## Exosome component 3 (EXOSC3), Chlorocebus sabaeus

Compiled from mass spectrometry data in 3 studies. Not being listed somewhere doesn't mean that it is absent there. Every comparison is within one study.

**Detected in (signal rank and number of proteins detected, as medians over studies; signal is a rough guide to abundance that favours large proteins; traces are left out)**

- Vero E6 cells: rank 2000 of 6100 (1 study)
- Vero E6 cells (Chlorocebus sabaeus with Severe acute respiratory syndrome coronavirus 2): rank 1900 of 5300 (2 studies, 1800 to 1900)
- COS-7 cells: rank 4800 of 7900 (1 study)